krr1 KRR1 small subunit processome component in Danio rerio [A0A8M1NAE1]

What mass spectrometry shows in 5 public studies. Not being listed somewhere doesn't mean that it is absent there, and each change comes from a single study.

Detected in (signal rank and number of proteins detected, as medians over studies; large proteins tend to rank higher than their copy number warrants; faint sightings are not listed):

  liver  no. 1600 of 5200 (1 study)
  larval trunk  no. 3100 of 6800 (1 study)
  PAC2 cells  no. 3000 of 6400 (1 study)
  larva  no. 3700 of 6000 (1 study)
  embryo  no. 4900 of 7700 (1 study)